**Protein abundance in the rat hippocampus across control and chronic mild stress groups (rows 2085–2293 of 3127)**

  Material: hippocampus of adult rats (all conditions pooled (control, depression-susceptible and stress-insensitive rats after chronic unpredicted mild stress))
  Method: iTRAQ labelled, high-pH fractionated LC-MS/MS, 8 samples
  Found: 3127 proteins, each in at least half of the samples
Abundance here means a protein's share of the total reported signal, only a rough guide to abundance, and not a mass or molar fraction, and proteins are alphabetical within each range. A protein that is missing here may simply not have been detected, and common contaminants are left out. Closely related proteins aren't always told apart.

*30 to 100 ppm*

| Gene | Description |
| --- | --- |
| Acot2 | Acyl-coenzyme A thioesterase 2, mitochondrial |
| Acox1 | Peroxisomal acyl-coenzyme A oxidase 1 |
| Adprh | ADP-ribosylhydrolase ARH1 |
| Agpat5 |  |
| Akap2 | A-kinase anchor protein 2 |
| Aldh1b1 | Aldehyde dehydrogenase X, mitochondrial |
| Apbb1 | Amyloid beta precursor protein binding family B member 1 |
| App | Amyloid-beta precursor protein |
| Arhgdib |  |
| Arl15 | ADP-ribosylation factor-like protein 15 |
| Arl2 | ADP-ribosylation factor-like protein 2 |
| Atcay | Caytaxin |
| Atp5if1 | ATPase inhibitor, mitochondrial |
| Bag6 | Large proline-rich protein BAG6 |
| Bphl | Biphenyl hydrolase-like (Serine hydrolase) |
| Cacna1a | Voltage-dependent P/Q-type calcium channel subunit alpha-1A |
| Cacng2 | Voltage-dependent calcium channel gamma-2 subunit |
| Cacng8 | Voltage-dependent calcium channel gamma-8 subunit |
| Calcoco1 | Calcium-binding and coiled-coil domain-containing protein 1 |
| Calu | Calumenin |
| Capn5 | Calpain-5 |
| Carm1 | Translocase of inner mitochondrial membrane 29 |
| Cat | Catalase |
| Cav1/Cav3 | Caveolin-1 |
| Cbx3 | Chromobox 3 |
| Ccdc136 | Coiled-coil domain containing 136 |
| Ccdc177 | Coiled-coil domain containing 177 |
| Ccdc22 | Coiled-coil domain-containing protein 22 |
| Cd82 | CD82 antigen |
| Cenpv | Centromere protein V |
| Chmp6 | Charged multivesicular body protein 6 |
| Chtop | Chromatin target of PRMT1 protein |
| Coasy | Bifunctional coenzyme A synthase |
| Comt | Catechol O-methyltransferase |
| Copg1 | Coatomer subunit gamma-1 |
| Coq5 | 2-methoxy-6-polyprenyl-1,4-benzoquinol methylase, mitochondrial |
| Cpt1a | Carnitine O-palmitoyltransferase 1, liver isoform |
| Cpt1c | Palmitoyl thioesterase CPT1C |
| Crtc1 | CREB-regulated transcription coactivator 1 |
| Cryl1 | Lambda-crystallin homolog |
| Csnk1e | non-specific serine/threonine protein kinase |
| Czib | CXXC motif containing zinc binding protein |
| Dctn6 |  |
| Ddhd2 | DDHD domain containing 2 |
| Ddx19a | RNA helicase |
| Dgkb | Diacylglycerol kinase beta |
| Dgkg | Diacylglycerol kinase gamma |
| Dhodh | Dihydroorotate dehydrogenase (quinone), mitochondrial |
| Dhx15 | RNA helicase |
| Diaph1 | Protein diaphanous homolog 1 |
| Dmac2l | ATP synthase subunit s, mitochondrial |
| Dnajc10 | DnaJ homolog subfamily C member 10 |
| Dock9 | Dedicator of cytokinesis 9 |
| Eef1e1 |  |
| Efr3b |  |
| Eif2s1 | Eukaryotic translation initiation factor 2 subunit 1 |
| Eipr1 | EARP and GARP complex-interacting protein 1 |
| Elp3 | Elongator complex protein 3 |
| Ephx1 | Epoxide hydrolase 1 |
| Ergic1 | Endoplasmic reticulum-Golgi intermediate compartment protein |
| Ethe1 |  |
| Evi5l | Ecotropic viral integration site 5-like |
| Exoc4 | Exocyst complex component 4 |
| Fam136a | Protein FAM136A |
| Fdxr | NADPH:adrenodoxin oxidoreductase, mitochondrial |
| Fech | Ferrochelatase |
| Fgf12/Fgf14 | Fibroblast growth factor 12 |
| Gdpd2 | Glycerophosphodiester phosphodiesterase domain containing 2 |
| Ggt7 | Glutathione hydrolase 7 |
| Gipc1 | PDZ domain-containing protein GIPC1 |
| Gpcpd1 | Glycerophosphocholine phosphodiesterase GPCPD1 |
| Gstt2 | Glutathione S-transferase theta-2 |
| Hdgf | Hepatoma-derived growth factor |
| Hdgfl3 | Hepatoma-derived growth factor-related protein 3 |
| Hikeshi | Protein Hikeshi |
| Homer3 | Homer protein homolog 3 |
| Ilk | Scaffold protein ILK |
| Itga6 | Integrin subunit alpha 6 |
| Itm2c | Integral membrane protein 2C |
| Jakmip2 | Janus kinase and microtubule interacting protein 2 |
| Kcnj10 | ATP-sensitive inward rectifier potassium channel 10 |
| Kctd16 |  |
| Khdrbs1 | KH domain-containing, RNA-binding, signal transduction-associated protein 1 |
| Kiaa1549 | KIAA1549 homolog |
| Kif5b | Kinesin-1 heavy chain |
| Kifbp | KIF-binding protein |
| Klc2 | Kinesin light chain |
| Kpna4 | Importin subunit alpha |
| Lama1 | Basement membrane-specific heparan sulfate proteoglycan core protein |
| Lama5 | Laminin subunit alpha-5 |
| Lnpk | Endoplasmic reticulum junction formation protein lunapark |
| LOC100910272 | Signal recognition particle subunit SRP72 |
| Lrsam1 | Leucine rich repeat and sterile alpha motif containing 1 |
| Lzic | Protein LZIC |
| Macrod1 | ADP-ribose glycohydrolase MACROD1 |
| Mat2a | S-adenosylmethionine synthase isoform type-2 |
| Mcam | Cell surface glycoprotein MUC18 |
| Mlc1 | Modulator of VRAC current 1 |
| Mogs | Mannosyl-oligosaccharide glucosidase |
| Mpdu1 | Mannose-P-dolichol utilization defect 1 protein |
| Mrps9 |  |
| Msra | Mitochondrial peptide methionine sulfoxide reductase |
| Mtfr1l | Mitochondrial fission regulator 1-like |
| Mtmr12 | Myotubularin-related protein 12 |
| Mtx1 | Metaxin-1 |
| Mvp | Major vault protein |
| Myg1 | MYG1 exonuclease |
| Nap1l1 | Nucleosome assembly protein 1-like 1 |
| Ncald | Neurocalcin-delta |
| Necab1 | N-terminal EF-hand calcium-binding protein 1 |
| Nlgn2 | Neuroligin-2 |
| Nme3 | Nucleoside diphosphate kinase |
| Nt5e | 5'-nucleotidase |
| Nudt11 | Diphosphoinositol polyphosphate phosphohydrolase 3-alpha |
| Nudt2 | Bis(5'-nucleosyl)-tetraphosphatase [asymmetrical] |
| Nudt21 | Cleavage and polyadenylation specificity factor subunit 5 |
| Nwd2 | NACHT and WD repeat domain containing 2 |
| Oga | Protein O-GlcNAcase |
| Oplah | 5-oxoprolinase |
| Pacs2 | Phosphofurin acidic cluster sorting protein 2 |
| Pafah1b3 | Platelet-activating factor acetylhydrolase IB subunit alpha1 |
| Pak2 | Serine/threonine-protein kinase PAK 2 |
| Pak5 | Serine/threonine-protein kinase PAK 5 |
| Papss1 | 3'-phosphoadenosine 5'-phosphosulfate synthase 1 |
| Pars2 | Probable proline--tRNA ligase, mitochondrial |
| Pdcd5 | Programmed cell death protein 5 |
| Pde4b/Pde4a | 3',5'-cyclic-AMP phosphodiesterase 4B |
| Pfdn5 | Prefoldin subunit 5 |
| Pgrmc2 | Membrane-associated progesterone receptor component 2 |
| Phactr1 | Phosphatase and actin regulator 1 |
| Piezo2 | Piezo-type mechanosensitive ion channel component 2 |
| Pikfyve | 1-phosphatidylinositol 3-phosphate 5-kinase |
| Plscr3 | Phospholipid scramblase 3 |
| Pmpca | Mitochondrial-processing peptidase subunit alpha |
| Pnma8b | PNMA family member 8B |
| Ppm1b | Protein phosphatase 1B |
| Ppm1h | Protein phosphatase 1H |
| Prrt1 | Proline-rich transmembrane protein 1 |
| Pten | Phosphatidylinositol 3,4,5-trisphosphate 3-phosphatase and dual-specificity protein phosphatase PTEN |
| Ptprb | protein-tyrosine-phosphatase |
| Rab23 | Ras-related protein Rab-23 |
| Rasa1 | Ras GTPase-activating protein 1 |
| Rbfox2 | RNA binding protein fox-1 homolog 2 |
| Rbm14 | RNA-binding protein 14 |
| Reps1 | RALBP1 associated Eps domain containing 1 |
| Rftn2 | Raftlin family member 2 |
| RGD1309762 |  |
| Rgs14 | Regulator of G-protein signaling 14 |
| Rin1 | Ras and Rab interactor 1 |
| Rpl21 | 60S ribosomal protein L21 |
| Rpl38 | Large ribosomal subunit protein eL38 |
| Rraga/RragB | Ras-related GTP-binding protein A |
| Rrbp1 | Ribosome-binding protein 1 |
| Rrm2b | ribonucleoside-diphosphate reductase |
| S100a16 |  |
| Sacs | Sacsin |
| Safb | Scaffold attachment factor B1 |
| Sarnp | SAP domain-containing ribonucleoprotein |
| Scai | Protein SCAI |
| Scfd1 | Sec1 family domain-containing protein 1 |
| Sco2 |  |
| Scrn3 | Secernin 3 |
| Sdhc | Succinate dehydrogenase cytochrome b560 subunit, mitochondrial |
| Sdr39u1 | Short chain dehydrogenase/reductase family 39U, member 1 |
| Sel1l | Protein sel-1 homolog 1 |
| Serpina3c | Serine (or cysteine) proteinase inhibitor, clade A, member 3C |
| Sf1 | Splicing factor 1 |
| Sh2d5 |  |
| Sh3bgrl | SH3 domain-binding glutamic acid-rich-like protein |
| Sipa1l1 | Signal-induced proliferation-associated 1-like protein 1 |
| Slc16a1 | Monocarboxylate transporter 1 |
| Slc25a23 | Mitochondrial adenyl nucleotide antiporter SLC25A23 |
| Slc25a51 | Mitochondrial nicotinamide adenine dinucleotide transporter SLC25A51 |
| Slc44a2 | Choline transporter-like protein 2 |
| Slc9a1 | Sodium/hydrogen exchanger 1 |
| Slc9a6 | Sodium/hydrogen exchanger 6 |
| Smarca5 |  |
| Snrnp200 | U5 small nuclear ribonucleoprotein 200 kDa helicase |
| Snrpb/Snrpn | Small nuclear ribonucleoprotein-associated protein B |
| Snrpd1 |  |
| Snrpd3 | Small nuclear ribonucleoprotein Sm D3 |
| Sorbs1 | Sorbin and SH3 domain containing 1 |
| Specc1 | Sperm antigen with calponin homology and coiled-coil domains 1 |
| Srpk2 | non-specific serine/threonine protein kinase |
| Srsf5 | Serine/arginine-rich splicing factor 5 |
| Stambp | STAM-binding protein |
| Stk24 | Serine/threonine-protein kinase 24 |
| Strip1 | Striatin-interacting protein 1 |
| Stx16 | Syntaxin 16 |
| Stx8 | Syntaxin-8 |
| Susd2 | Sushi domain containing 2 |
| Synrg | Synergin gamma |
| Taok1 | Serine/threonine-protein kinase TAO1 |
| Taok2 | Serine/threonine-protein kinase TAO2 |
| Tes | Testin |
| Tkfc | Triokinase/FMN cyclase |
| Tmed10 | Transmembrane emp24 domain-containing protein 10 |
| Tomm22 | Mitochondrial import receptor subunit TOM22 homolog |
| Tpd52l1 | Tumor protein D52-like 1 |
| Trappc14 | Trafficking protein particle complex subunit 14 |
| Trappc9 | Trafficking protein particle complex subunit 9 |
| Trmt112 | Multifunctional methyltransferase subunit TRM112-like protein |
| Ttr | Transthyretin |
| Ufm1 | Ubiquitin-fold modifier 1 |
| Uqcc2 | Ubiquinol-cytochrome-c reductase complex assembly factor 2 |
| Usp47 | Ubiquitin carboxyl-terminal hydrolase |
| Vta1 | Vesicle trafficking 1 |
| Wdr26 | WD repeat-containing protein 26 |
| Wdr54 | WD repeat domain 54 |